## Eef1b2, Elongation factor 1-beta in Cricetulus griseus [G3HDL6]

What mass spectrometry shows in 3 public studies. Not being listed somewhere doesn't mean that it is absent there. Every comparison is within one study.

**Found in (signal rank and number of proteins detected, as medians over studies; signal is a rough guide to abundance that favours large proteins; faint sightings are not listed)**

- CHO-K1 cells	rank 110 of 820 (2 studies, 87 to 130)
- CHO cells	rank 130 of 1100 (1 study)

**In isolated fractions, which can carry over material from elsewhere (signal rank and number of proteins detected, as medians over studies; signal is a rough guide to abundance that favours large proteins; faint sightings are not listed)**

- CHO-K1 cells, culture medium	rank 25 of 100 (1 study)
- CHO-K1 cells, microvesicles	rank 60 of 300 (1 study)

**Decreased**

- CHO DP-12 cells in fed-batch suspension culture, day 8 | concentrated feed (hyperosmolality) vs control medium addition, day 8 | 1.9× (n=4)

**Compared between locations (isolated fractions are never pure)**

- Cricetulus griseus CHO-K1 cells | small extracellular vesicles vs microvesicles, logarithmic phase | 3.6× lower (n=2)